## Y105E8A.19 (Tyrosine--tRNA ligase) in Caenorhabditis elegans

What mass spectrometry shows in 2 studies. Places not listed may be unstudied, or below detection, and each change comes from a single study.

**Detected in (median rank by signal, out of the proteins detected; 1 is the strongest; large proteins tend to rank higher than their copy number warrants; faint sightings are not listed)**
• L4 larva: no. 730 of 6000 (1 study)
• whole body: no. 1200 of 5800 (2 studies, 750 to 1700)

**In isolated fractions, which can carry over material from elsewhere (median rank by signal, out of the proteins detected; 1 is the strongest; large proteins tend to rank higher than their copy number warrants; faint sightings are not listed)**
• L4 larva, mitochondria: no. 1200 of 5900 (1 study)